**LPS 26:0**

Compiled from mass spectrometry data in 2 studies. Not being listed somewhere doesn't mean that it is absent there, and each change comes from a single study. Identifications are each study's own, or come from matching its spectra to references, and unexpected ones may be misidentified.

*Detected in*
• epididymal adipose tissue (Mus musculus): 1 study
• cerebral cortex (Mus musculus): 1 study
• liver (Mus musculus): 1 study
• skeletal muscle (Mus musculus): 1 study

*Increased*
• cerebral cortex of male C57BL/6J mice | aged (112 weeks) vs young (8 weeks) | 1.7x (n=5)